# Bacteroides thetaiotaomicron Glycoside transferase family 2 (BT_3366)

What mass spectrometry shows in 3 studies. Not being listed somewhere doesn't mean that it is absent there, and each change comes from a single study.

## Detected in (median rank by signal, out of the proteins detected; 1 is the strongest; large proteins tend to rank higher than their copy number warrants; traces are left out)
• cultured cells; no. 890 of 2200 (1 study)

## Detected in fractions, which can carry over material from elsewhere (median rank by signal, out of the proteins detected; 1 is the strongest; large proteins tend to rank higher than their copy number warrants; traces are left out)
• cultured cells, membranes; no. 600 of 3200 (1 study)

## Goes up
• Bacteroides thetaiotaomicron VPI-5482 cultures in minimal medium | mucin vs glucose as sole carbon source | 2.5x (n=3)
• Bacteroides thetaiotaomicron VPI-5482 cultures in minimal medium | soy protein vs glucose as sole carbon source | 2.3x (n=3)
• whole cells of Bacteroides thetaiotaomicron VPI-5482 | BT1221 (G6PDH) deletion vs wild type | 2x (n=6)
• whole cells of Bacteroides thetaiotaomicron VPI-5482 | rokA (glucokinase) deletion vs wild type | 2x (n=5)